Chromatin-bound proteome of mouse embryonic stem cells carrying a degradable SRCAP (1 to 238 of 2863)

Mouse CGR8 embryonic stem cells were engineered so that endogenous SRCAP, the remodeler that deposits the histone variant H2A.Z, carries an auxin-inducible degron, and they also express the OsTIR1 receptor needed for auxin-triggered degradation. Here the cells were kept in auxinole, which blocks degradation, so SRCAP stays intact. The cells were grown in serum with LIF, and a chromatin-enriched fraction (the chromatome) was isolated before analysis.

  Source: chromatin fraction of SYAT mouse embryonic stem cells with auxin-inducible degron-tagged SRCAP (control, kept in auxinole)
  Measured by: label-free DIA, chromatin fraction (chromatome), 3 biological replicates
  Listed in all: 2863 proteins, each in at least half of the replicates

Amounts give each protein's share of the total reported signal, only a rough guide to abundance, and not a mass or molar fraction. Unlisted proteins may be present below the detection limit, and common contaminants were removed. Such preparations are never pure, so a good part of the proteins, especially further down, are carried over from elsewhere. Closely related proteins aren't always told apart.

| Rank | Symbol | Protein name | Share (%) | Found in | Usual location |
| --- | --- | --- | --- | --- | --- |
| 1 | H2bc1 | Histone H2B type 1-A | 27 | 3/3 | nucleus and chromosome |
| 2 | H1-2 | Histone H1.2 | 24 | 3/3 | nucleus and chromosome |
| 3 | H3-5/H3-3a | Histone H3.3C | 3.7 | 3/3 | nucleus and chromosome |
| 4 | H4c1 | Histone H4 | 3.5 | 3/3 | nucleus and chromosome |
| 5 | H1-4 | Histone H1.4 | 3.2 | 3/3 | nucleus and chromosome |
| 6 | H2bc18 | Histone H2B type 2-B | 2.4 | 3/3 | nucleus and chromosome |
| 7 | H1-5 | Histone H1.5 | 2 | 3/3 | nucleus and chromosome |
| 8 | H2ac4/H2ac6/H2ac7/… | Histone H2A type 1-B | 1.5 | 3/3 | nucleus and chromosome |
| 9 | H2ac21 | Histone H2A type 2-B | 1 | 3/3 | nucleus and chromosome |
| 10 | Ncl | Nucleolin | 0.97 | 3/3 | nucleus and nucleolus |
| 11 | Hnrnpm | Heterogeneous nuclear ribonucleoprotein M | 0.68 | 3/3 | nucleus |
| 12 | Rps27a | Ubiquitin-ribosomal protein eS31 fusion protein | 0.55 | 3/3 | cytoplasm and nucleus |
| 13 | Srrm2 | Serine/arginine repetitive matrix protein 2 | 0.53 | 3/3 | nucleus |
| 14 | Hnrnpu | Heterogeneous nuclear ribonucleoprotein U | 0.45 | 3/3 | nucleus and chromosome |
| 15 | Fus | RNA-binding protein FUS | 0.4 | 3/3 | nucleus |
| 16 | Ddx21 | Nucleolar RNA helicase 2 | 0.38 | 3/3 | nucleus and nucleolus |
| 17 | Rpl6 | Large ribosomal subunit protein eL6 | 0.35 | 3/3 | cytoplasm and cytosol |
| 18 | Rbmxl1 | RNA binding motif protein, X-linked-like-1 | 0.33 | 3/3 | nucleus |
| 19 | Nolc1 | Nucleolar and coiled-body phosphoprotein 1 | 0.32 | 3/3 | nucleus and nucleolus |
| 20 | Alyref | THO complex subunit 4 | 0.3 | 3/3 | nucleus and cytoplasm |
| 21 | H2az1/H2az2 | Histone H2A.Z | 0.3 | 3/3 | nucleus and chromosome |
| 22 | Mybbp1a | Myb-binding protein 1A | 0.29 | 3/3 | nucleus and nucleolus |
| 23 | Rpl4 | Large ribosomal subunit protein uL4 | 0.27 | 3/3 | cytoplasm |
| 24 | H1-1 | Histone H1.1 | 0.23 | 3/3 | nucleus and chromosome |
| 25 | Acin1 | Apoptotic chromatin condensation inducer in the nucleus | 0.22 | 3/3 | nucleus and nucleoplasm |
| 26 | Rpl7a | Large ribosomal subunit protein eL8 | 0.22 | 3/3 | cytoplasm |
| 27 | Hnrnpa2b1 | Heterogeneous nuclear ribonucleoproteins A2/B1 | 0.22 | 3/3 | nucleus and nucleoplasm |
| 28 | Hnrnpc | Heterogeneous nuclear ribonucleoproteins C1/C2 | 0.21 | 3/3 | nucleus |
| 29 | Rpl18 | Large ribosomal subunit protein eL18 | 0.2 | 3/3 | cytoplasm and cytosol |
| 30 | H1-3 | Histone H1.3 | 0.2 | 3/3 | nucleus and chromosome |
| 31 | Hnrnpa1 | Heterogeneous nuclear ribonucleoprotein A1 | 0.2 | 3/3 | nucleus and cytoplasm |
| 32 | Hnrnpk | Heterogeneous nuclear ribonucleoprotein K | 0.19 | 3/3 | cytoplasm and nucleus |
| 33 | Bclaf1 | Bcl-2-associated transcription factor 1 | 0.19 | 3/3 | cytoplasm and nucleus |
| 34 | Hnrnpa3 | Heterogeneous nuclear ribonucleoprotein A3 | 0.19 | 3/3 | nucleus |
| 35 | Khdrbs1 | KH domain-containing, RNA-binding, signal transduction-associated protein 1 | 0.18 | 3/3 | nucleus and cytoplasm |
| 36 | Macroh2a1 | Core histone macro-H2A.1 | 0.18 | 3/3 | nucleus and chromosome |
| 37 | Sfpq | Splicing factor, proline- and glutamine-rich | 0.17 | 3/3 | nucleus and cytoplasm |
| 38 | Thrap3 | Thyroid hormone receptor-associated protein 3 | 0.16 | 3/3 | nucleus and nucleoplasm |
| 39 | Gtpbp4 | GTP-binding protein 4 | 0.16 | 3/3 | nucleus and nucleolus |
| 40 | Hnrnpab | Heterogeneous nuclear ribonucleoprotein A/B | 0.16 | 3/3 | nucleus and cytoplasm |
| 41 | Tmpo | Lamina-associated polypeptide 2, isoforms beta/delta/epsilon/gamma | 0.16 | 3/3 | nucleus and chromosome |
| 42 | Ilf3 | Interleukin enhancer-binding factor 3 | 0.15 | 3/3 | nucleus and nucleolus |
| 43 | Rpl27 | Large ribosomal subunit protein eL27 | 0.15 | 3/3 | cytoplasm and cytosol |
| 44 | Sall4 | Sal-like protein 4 | 0.14 | 3/3 | cytoplasm and nucleus |
| 45 | Rrp1b | Ribosomal RNA processing protein 1 homolog B | 0.14 | 3/3 | nucleus and nucleolus |
| 46 | Rpl31 | Large ribosomal subunit protein eL31 | 0.14 | 3/3 | cytoplasm |
| 47 | Rpl7 | Large ribosomal subunit protein uL30 | 0.14 | 3/3 | cytoplasm |
| 48 | Ddx5 | Probable ATP-dependent RNA helicase DDX5 | 0.14 | 3/3 | nucleus and nucleolus |
| 49 | Utp14a | U3 small nucleolar RNA-associated protein 14 homolog A | 0.12 | 3/3 | nucleus and nucleolus |
| 50 | Rpl13 | Large ribosomal subunit protein eL13 | 0.12 | 3/3 | cytoplasm |
| 51 | Lmnb1 | Lamin-B1 | 0.12 | 3/3 | nucleus |
| 52 | Rpl13a | Large ribosomal subunit protein uL13 | 0.12 | 3/3 | cytoplasm |
| 53 | Nono | Non-POU domain-containing octamer-binding protein | 0.11 | 3/3 | nucleus and nucleolus |
| 54 | Npm1 | Nucleophosmin | 0.11 | 3/3 | nucleus and nucleolus |
| 55 | Rpl35 | Large ribosomal subunit protein uL29 | 0.11 | 3/3 | cytoplasm |
| 56 | Matr3 | Matrin-3 | 0.11 | 3/3 | nucleus |
| 57 | Hnrnpd | Heterogeneous nuclear ribonucleoprotein D0 | 0.11 | 3/3 | nucleus and cytoplasm |
| 58 | Rpl27a | Large ribosomal subunit protein uL15 | 0.11 | 3/3 | cytoplasm |
| 59 | Rps6 | Small ribosomal subunit protein eS6 | 0.11 | 3/3 | cytoplasm and nucleus |
| 60 | Myef2 | Myelin expression factor 2 | 0.11 | 3/3 | nucleus |
| 61 | Rsl1d1 | Ribosomal L1 domain-containing protein 1 | 0.1 | 3/3 | nucleus and nucleolus |
| 62 | Parp1 | Poly [ADP-ribose] polymerase 1 | 0.1 | 3/3 | chromosome and nucleus |
| 63 | Rps8 | Small ribosomal subunit protein eS8 | 0.1 | 3/3 | cytoplasm and membrane |
| 64 | Nop56 | Nucleolar protein 56 | 0.1 | 3/3 | nucleus and nucleolus |
| 65 | Nop14 | Nucleolar protein 14 | 0.1 | 3/3 | nucleus and nucleolus |
| 66 | Rpl24 | Large ribosomal subunit protein eL24 | 0.099 | 3/3 | cytoplasm |
| 67 | Rpl23a | Large ribosomal subunit protein uL23 | 0.099 | 3/3 | cytoplasm and nucleus |
| 68 | Rpf1 | Ribosome production factor 1 | 0.099 | 3/3 | nucleus and nucleolus |
| 69 | Rnps1 | RNA-binding protein with serine-rich domain 1 | 0.098 | 3/3 | nucleus and cytoplasm |
| 70 | Tcof1 | Treacle protein | 0.096 | 3/3 | nucleus and nucleolus |
| 71 | Rps3a | Small ribosomal subunit protein eS1 | 0.094 | 3/3 | cytoplasm and nucleus |
| 72 | Ddx27 | Probable ATP-dependent RNA helicase DDX27 | 0.094 | 3/3 | nucleus and nucleolus |
| 73 | Psip1 | PC4 and SFRS1-interacting protein | 0.093 | 3/3 | nucleus |
| 74 | Nop2 | 28S rRNA (cytosine-C(5))-methyltransferase | 0.093 | 3/3 | nucleus and nucleolus |
| 75 | Hnrnpl | Heterogeneous nuclear ribonucleoprotein L | 0.092 | 3/3 | nucleus and nucleoplasm |
| 76 | Glg1 | Golgi apparatus protein 1 | 0.089 | 3/3 | cell membrane and Golgi |
| 77 | Nsa2 | Ribosome biogenesis protein NSA2 homolog | 0.089 | 3/3 | nucleus and nucleolus |
| 78 | Tpr | Nucleoprotein TPR | 0.089 | 3/3 | nucleus and nuclear pore complex |
| 79 | Prpf6 | Pre-mRNA-processing factor 6 | 0.088 | 3/3 | nucleus and nucleoplasm |
| 80 | Raly | RNA-binding protein Raly | 0.087 | 3/3 | nucleus |
| 81 | Trim28 | Transcription intermediary factor 1-beta | 0.085 | 3/3 | nucleus |
| 82 | Srsf7 | Serine/arginine-rich splicing factor 7 | 0.084 | 3/3 | nucleus and cytoplasm |
| 83 | Rpl21 | Large ribosomal subunit protein eL21 | 0.083 | 3/3 | cytoplasm and cytosol |
| 84 | Rpl10a | Large ribosomal subunit protein uL1 | 0.083 | 3/3 | cytoplasm |
| 85 | Chd4 | Chromodomain-helicase-DNA-binding protein 4 | 0.082 | 3/3 | nucleus and cytoplasm |
| 86 | Sumo2 | Small ubiquitin-related modifier 2 | 0.082 | 3/3 | nucleus and pml body |
| 87 | Rrp15 | RRP15-like protein | 0.081 | 3/3 |  |
| 88 | Dnttip2 | Deoxynucleotidyltransferase terminal-interacting protein 2 | 0.081 | 3/3 | nucleus and nucleolus |
| 89 | Rbmxl2 | RNA-binding motif protein, X-linked-like 2 | 0.08 | 3/3 |  |
| 90 | Srsf3 | Serine/arginine-rich splicing factor 3 | 0.08 | 3/3 | nucleus and cytoplasm |
| 91 | Ptbp1 | Polypyrimidine tract-binding protein 1 | 0.079 | 3/3 | nucleus |
| 92 | Rbm14 | RNA-binding protein 14 | 0.078 | 3/3 | nucleus and nucleolus |
| 93 | Rif1 | Telomere-associated protein RIF1 | 0.077 | 3/3 | nucleus and chromosome |
| 94 | Dkc1 | H/ACA ribonucleoprotein complex subunit DKC1 | 0.077 | 3/3 | nucleus and nucleolus |
| 95 | Nifk | MKI67 FHA domain-interacting nucleolar phosphoprotein | 0.076 | 3/3 | nucleus and nucleolus |
| 96 | Rbm39 | RNA-binding protein 39 | 0.075 | 3/3 | nucleus |
| 97 | Rpl38 | Large ribosomal subunit protein eL38 | 0.073 | 3/3 | cytoplasm |
| 98 | Poldip3 | Polymerase delta-interacting protein 3 | 0.073 | 3/3 | nucleus and cytoplasm |
| 99 | Srsf1 | Serine/arginine-rich splicing factor 1 | 0.072 | 3/3 | cytoplasm and nucleus |
| 100 | Hnrnpdl | Heterogeneous nuclear ribonucleoprotein D-like | 0.071 | 3/3 | nucleus and cytoplasm |
| 101 | Rrs1 | Ribosome biogenesis regulatory protein homolog | 0.07 | 3/3 | nucleus and nucleolus |
| 102 | Rpl35a | Large ribosomal subunit protein eL33 | 0.07 | 3/3 | cytoplasm |
| 103 | Rpf2 | Ribosome production factor 2 homolog | 0.07 | 3/3 | nucleus and nucleolus |
| 104 | Ebna1bp2 | Probable rRNA-processing protein EBP2 | 0.069 | 3/3 | nucleus and nucleolus |
| 105 | Rps23 | Small ribosomal subunit protein uS12 | 0.069 | 3/3 | cytoplasm and cytosol |
| 106 | Ddx23 | RNA helicase | 0.069 | 3/3 |  |
| 107 | Znf638 | Zinc finger protein 638 | 0.068 | 3/3 | nucleus |
| 108 | Zc3h11a | Zinc finger CCCH domain-containing protein 11A | 0.066 | 3/3 | nucleus |
| 109 | Rpl36 | Large ribosomal subunit protein eL36 | 0.066 | 3/3 | cytoplasm and cytosol |
| 110 | Fip1l1 | Pre-mRNA 3'-end-processing factor FIP1 | 0.066 | 3/3 | nucleus |
| 111 | Rbm25 | RNA-binding protein 25 | 0.065 | 3/3 | nucleus and cytoplasm |
| 112 | Rbm34 | RNA-binding protein 34 | 0.065 | 3/3 | nucleus and nucleolus |
| 113 | Top1 | DNA topoisomerase 1 | 0.065 | 3/3 | nucleus and nucleolus |
| 114 | Fbl | rRNA 2'-O-methyltransferase fibrillarin | 0.065 | 3/3 | nucleus and nucleolus |
| 115 | Srsf6 | Serine/arginine-rich splicing factor 6 | 0.064 | 3/3 | nucleus |
| 116 | L1td1 | LINE-1 type transposase domain-containing protein 1 | 0.064 | 3/3 |  |
| 117 | Krr1 | KRR1 small subunit processome component homolog | 0.063 | 3/3 | nucleus and nucleolus |
| 118 | Nup153 | Nuclear pore complex protein Nup153 | 0.063 | 3/3 | nucleus and nuclear pore complex |
| 119 | Ahctf1 | Protein ELYS | 0.063 | 3/3 | chromosome and centromere |
| 120 | Serbp1 | SERPINE1 mRNA-binding protein 1 | 0.062 | 3/3 | cytoplasm and nucleus |
| 121 | Pdcd11 | Protein RRP5 homolog | 0.062 | 3/3 | nucleus and nucleolus |
| 122 | Srsf2 | Serine/arginine-rich splicing factor 2 | 0.06 | 3/3 | nucleus and nucleoplasm |
| 123 | Son | Protein SON | 0.06 | 3/3 | nucleus |
| 124 | Top2a | DNA topoisomerase 2-alpha | 0.06 | 3/3 | cytoplasm and nucleus |
| 125 | Mad1l1 | Mitotic spindle assembly checkpoint protein MAD1 | 0.059 | 3/3 | nucleus and chromosome |
| 126 | Ddx18 | ATP-dependent RNA helicase DDX18 | 0.057 | 3/3 | nucleus and nucleolus |
| 127 | Rpl8 | Large ribosomal subunit protein uL2 | 0.057 | 3/3 | cytoplasm |
| 128 | Rpl19 | Large ribosomal subunit protein eL19 | 0.057 | 3/3 | cytoplasm |
| 129 | Ranbp2 | E3 SUMO-protein ligase RanBP2 | 0.057 | 3/3 | nucleus and nuclear pore complex |
| 130 | Prdx4 | Peroxiredoxin-4 | 0.056 | 2/3 | cytoplasm and endoplasmic reticulum |
| 131 | Dnmt3b | DNA (cytosine-5)-methyltransferase 3B | 0.056 | 3/3 | nucleus |
| 132 | Lyar | Cell growth-regulating nucleolar protein | 0.056 | 3/3 | nucleus and nucleolus |
| 133 | Igf2bp1 | Insulin-like growth factor 2 mRNA-binding protein 1 | 0.056 | 3/3 | nucleus and cytoplasm |
| 134 | Fau | Ubiquitin-like FUBI-ribosomal protein eS30 fusion protein | 0.056 | 3/3 | nucleus and cytoplasm |
| 135 | Mki67 | Proliferation marker protein Ki-67 | 0.056 | 3/3 | chromosome and nucleus |
| 136 | Rpl3 | Large ribosomal subunit protein uL3 | 0.055 | 3/3 | nucleus and nucleolus |
| 137 | Numa1 | Nuclear mitotic apparatus protein 1 | 0.052 | 3/3 | nucleus and nucleoplasm |
| 138 | Rpl5 | Large ribosomal subunit protein uL18 | 0.052 | 3/3 | cytoplasm and nucleus |
| 139 | Cdc5l | Cell division cycle 5-like protein | 0.052 | 3/3 | nucleus and cytoplasm |
| 140 | Smarcc1 | SWI/SNF complex subunit SMARCC1 | 0.052 | 3/3 | nucleus and cytoplasm |
| 141 | Ftsj3 | pre-rRNA 2'-O-ribose RNA methyltransferase FTSJ3 | 0.052 | 3/3 | nucleus and nucleolus |
| 142 | Elavl1 | ELAV-like protein 1 | 0.051 | 3/3 | cytoplasm and nucleus |
| 143 | Pum3 | Pumilio homolog 3 | 0.05 | 3/3 | nucleus and nucleolus |
| 144 | Rps16 | Small ribosomal subunit protein uS9 | 0.05 | 3/3 | cytoplasm and nucleus |
| 145 | Tpx2 | Targeting protein for Xklp2 | 0.05 | 3/3 | nucleus and cytoplasm |
| 146 | Prpf40a | Pre-mRNA-processing factor 40 homolog A | 0.05 | 3/3 | nucleus |
| 147 | Rbm17 | Splicing factor 45 | 0.05 | 3/3 | nucleus |
| 148 | Rpl14 | Large ribosomal subunit protein eL14 | 0.049 | 3/3 | cytoplasm |
| 149 | Snrnp70 | U1 small nuclear ribonucleoprotein 70 kDa | 0.049 | 3/3 | nucleus and nucleoplasm |
| 150 | Baz1b | Tyrosine-protein kinase BAZ1B | 0.049 | 3/3 | nucleus |
| 151 | Snw1 | SNW domain-containing protein 1 | 0.048 | 3/3 | nucleus |
| 152 | Utp3 | Something about silencing protein 10 | 0.047 | 3/3 | nucleus and nucleolus |
| 153 | Gnl3 | Guanine nucleotide-binding protein-like 3 | 0.047 | 3/3 | nucleus and nucleolus |
| 154 | Sarnp | SAP domain-containing ribonucleoprotein | 0.047 | 3/3 | nucleus |
| 155 | Znf106 | Zinc finger protein 106 | 0.047 | 3/3 | nucleus and nucleolus |
| 156 | Bop1 | Ribosome biogenesis protein BOP1 | 0.047 | 3/3 | nucleus and nucleolus |
| 157 | Aatf | Protein AATF | 0.046 | 3/3 | nucleus and nucleolus |
| 158 | Adgb | Androglobin | 0.046 | 3/3 | cell projection and cilium |
| 159 | Nol8 | Nucleolar protein 8 | 0.046 | 3/3 | nucleus and nucleolus |
| 160 | Jarid2 | Protein Jumonji | 0.046 | 3/3 | nucleus |
| 161 | Nol6 | Nucleolar protein 6 | 0.046 | 3/3 | nucleus and nucleolus |
| 162 | Sf3b1 | Splicing factor 3B subunit 1 | 0.045 | 3/3 | nucleus |
| 163 | Dhx9 | ATP-dependent RNA helicase A | 0.045 | 3/3 | nucleus and nucleoplasm |
| 164 | Dhx15 | ATP-dependent RNA helicase DHX15 | 0.042 | 3/3 | nucleus and nucleolus |
| 165 | Rps13 | Small ribosomal subunit protein uS15 | 0.042 | 3/3 | cytoplasm and nucleus |
| 166 | Ddx54 | ATP-dependent RNA helicase DDX54 | 0.042 | 3/3 | nucleus and nucleolus |
| 167 | Actg1 | Actin, cytoplasmic 2 | 0.042 | 3/3 | cytoplasm and cytoskeleton |
| 168 | Ewsr1 | RNA-binding protein EWS | 0.042 | 3/3 | nucleus and cytoplasm |
| 169 | Arid1a | AT-rich interactive domain-containing protein 1A | 0.041 | 3/3 | nucleus |
| 170 | Rpl26 | Large ribosomal subunit protein uL24 | 0.041 | 3/3 | cytoplasm |
| 171 | Nop53 | Ribosome biogenesis protein NOP53 | 0.041 | 3/3 | nucleus and nucleolus |
| 172 | Brd4 | Bromodomain-containing protein 4 | 0.04 | 3/3 | nucleus and chromosome |
| 173 | Sf3a1 | Splicing factor 3A subunit 1 | 0.04 | 3/3 | nucleus |
| 174 | Prpf8 | Pre-mRNA-processing-splicing factor 8 | 0.04 | 3/3 | nucleus |
| 175 | Wbp11 | WW domain-binding protein 11 | 0.04 | 3/3 | nucleus and cytoplasm |
| 176 | Rbbp6 | E3 ubiquitin-protein ligase RBBP6 | 0.04 | 3/3 | nucleus and nucleolus |
| 177 | Eef1a1 | Elongation factor 1-alpha 1 | 0.039 | 3/3 | cytoplasm and nucleus |
| 178 | Nup50 | Nuclear pore complex protein Nup50 | 0.039 | 3/3 | nucleus and nuclear pore complex |
| 179 | Rps4x | Small ribosomal subunit protein eS4 | 0.039 | 3/3 | cytoplasm and nucleus |
| 180 | Vim | Vimentin | 0.039 | 3/3 | cytoplasm and cytoskeleton |
| 181 | Vrk1 | Serine/threonine-protein kinase VRK1 | 0.039 | 3/3 | nucleus and cytoplasm |
| 182 | Nat10 | RNA cytidine acetyltransferase | 0.039 | 3/3 | nucleus and nucleolus |
| 183 | Utp20 | Small subunit processome component 20 homolog | 0.038 | 3/3 | nucleus and nucleolus |
| 184 | Safb | Scaffold attachment factor B1 | 0.038 | 3/3 | nucleus |
| 185 | Cherp | Calcium homeostasis endoplasmic reticulum protein | 0.037 | 3/3 | cytoplasm and perinuclear region |
| 186 | Rpl23 | Large ribosomal subunit protein uL14 | 0.037 | 3/3 | cytoplasm |
| 187 | Hspa8 | Heat shock cognate 71 kDa protein | 0.037 | 3/3 | cytoplasm and melanosome |
| 188 | Nop58 | Nucleolar protein 58 | 0.037 | 3/3 | nucleus and nucleolus |
| 189 | Ugdh | UDP-glucose 6-dehydrogenase | 0.037 | 3/3 |  |
| 190 | Sf3b2 | Splicing factor 3B subunit 2 | 0.037 | 3/3 | nucleus |
| 191 | Ppan | Suppressor of SWI4 1 homolog | 0.036 | 3/3 | nucleus and nucleolus |
| 192 | Ik | Protein Red | 0.036 | 3/3 | nucleus and nucleoplasm |
| 193 | Rrp12 | RRP12-like protein | 0.036 | 3/3 | nucleus and nucleolus |
| 194 | Surf6 | Surfeit locus protein 6 | 0.035 | 3/3 | nucleus and nucleoplasm |
| 195 | Sltm | SAFB-like transcription modulator | 0.035 | 3/3 | nucleus |
| 196 | Rpl15 | Large ribosomal subunit protein eL15 | 0.035 | 3/3 | cytoplasm |
| 197 | Rpl17 | Large ribosomal subunit protein uL22 | 0.035 | 3/3 | cytoplasm |
| 198 | Gatad2a | Transcriptional repressor p66 alpha | 0.034 | 3/3 | nucleus and chromosome |
| 199 | Scaf11 | SR-related CTD-associated factor 11 | 0.034 | 3/3 |  |
| 200 | Morc3 | MORC family CW-type zinc finger protein 3 | 0.034 | 3/3 | nucleus and nucleoplasm |
| 201 | Incenp | Inner centromere protein | 0.033 | 3/3 | chromosome and centromere |
| 202 | Rpl12 | Large ribosomal subunit protein uL11 | 0.033 | 3/3 | cytoplasm |
| 203 | Dido1 | Death-inducer obliterator 1 | 0.033 | 3/3 | cytoplasm and nucleus |
| 204 | Eftud2 | 116 kDa U5 small nuclear ribonucleoprotein component | 0.033 | 3/3 | nucleus |
| 205 | Hells | Lymphocyte-specific helicase | 0.032 | 3/3 | nucleus |
| 206 | Smarca5 | SWI/SNF-related matrix-associated actin-dependent regulator of chromatin subfamily A member 5 | 0.032 | 3/3 | nucleus and chromosome |
| 207 | Usp39 | Ubiquitin carboxyl-terminal hydrolase 39 | 0.032 | 3/3 | nucleus |
| 208 | Sap18 | Histone deacetylase complex subunit SAP18 | 0.032 | 3/3 | nucleus and cytoplasm |
| 209 | Eif2s2 | Eukaryotic translation initiation factor 2 subunit 2 | 0.032 | 3/3 | cytoplasm and cytosol |
| 210 | Syncrip | Heterogeneous nuclear ribonucleoprotein Q | 0.032 | 3/3 | nucleus and nucleoplasm |
| 211 | Dnmt3l | DNA (cytosine-5)-methyltransferase 3-like | 0.031 | 3/3 | nucleus |
| 212 | Prpf19 | Pre-mRNA-processing factor 19 | 0.031 | 3/3 | nucleus and nucleoplasm |
| 213 | Rps14 | Small ribosomal subunit protein uS11 | 0.031 | 3/3 | cytoplasm and nucleus |
| 214 | LRWD1 | Leucine-rich repeat and WD repeat-containing protein 1 | 0.031 | 3/3 | nucleus and chromosome |
| 215 | Puf60 | Poly(U)-binding-splicing factor PUF60 | 0.031 | 3/3 | nucleus |
| 216 | Ddx56 | Probable ATP-dependent RNA helicase DDX56 | 0.031 | 3/3 | nucleus and nucleolus |
| 217 | Chtop | Chromatin target of PRMT1 protein | 0.031 | 3/3 | nucleus and nucleolus |
| 218 | Utp18 | U3 small nucleolar RNA-associated protein 18 homolog | 0.031 | 3/3 | nucleus and nucleolus |
| 219 | Ddx17 | Probable ATP-dependent RNA helicase DDX17 | 0.03 | 3/3 | nucleus and nucleolus |
| 220 | Cdk12 | Cyclin-dependent kinase 12 | 0.03 | 3/3 | nucleus |
| 221 | Sf1 | Splicing factor 1 | 0.03 | 3/3 | nucleus |
| 222 | Snu13 | NHP2-like protein 1 | 0.03 | 3/3 | nucleus and nucleolus |
| 223 | Khsrp | Far upstream element-binding protein 2 | 0.03 | 3/3 | nucleus and cytoplasm |
| 224 | Rbm28 | RNA-binding protein 28 | 0.03 | 3/3 | nucleus and nucleolus |
| 225 | Rrp1 | Ribosomal RNA processing protein 1 homolog A | 0.03 | 3/3 | nucleus and nucleolus |
| 226 | Ddx3x | ATP-dependent RNA helicase DDX3X | 0.03 | 3/3 | cell membrane and nucleus |
| 227 | Wdr46 | WD repeat-containing protein 46 | 0.03 | 3/3 | nucleus and nucleolus |
| 228 | Rbm22 | Pre-mRNA-splicing factor RBM22 | 0.03 | 3/3 | nucleus and cytoplasm |
| 229 | Rrp8 | Ribosomal RNA-processing protein 8 | 0.03 | 3/3 | nucleus and nucleolus |
| 230 | Tcf20 | Transcription factor 20 | 0.029 | 3/3 | nucleus |
| 231 | Dek | Protein DEK | 0.029 | 3/3 | nucleus |
| 232 | Srsf5 | Serine/arginine-rich splicing factor 5 | 0.029 | 3/3 | nucleus |
| 233 | Rpl36a | Large ribosomal subunit protein eL42 | 0.029 | 3/3 | cytoplasm |
| 234 | Esf1 | ESF1 homolog | 0.029 | 3/3 | nucleus and nucleolus |
| 235 | Nsd1 | Histone-lysine N-methyltransferase, H3 lysine-36 specific | 0.029 | 3/3 | nucleus and chromosome |
| 236 | Lbr | Delta(14)-sterol reductase LBR | 0.029 | 3/3 | nucleus and cytoplasm |
| 237 | Rpl22 | Large ribosomal subunit protein eL22 | 0.029 | 3/3 | cytoplasm |
| 238 | Prpf38b | Pre-mRNA-splicing factor 38B | 0.029 | 3/3 | nucleus |

Core histones and the linker histones H1.2, H1.4 and H1.5 dominate, as expected for chromatin. The histone variants H2A.Z and macroH2A.1 and the pluripotency factor SALL4 are also detected. Nucleolar proteins (nucleolin, DDX21, NOLC1), hnRNPs, splicing factors and ribosomal proteins are plentiful, showing that this fraction also carries RNA-processing and nucleolar material along with DNA-bound proteins.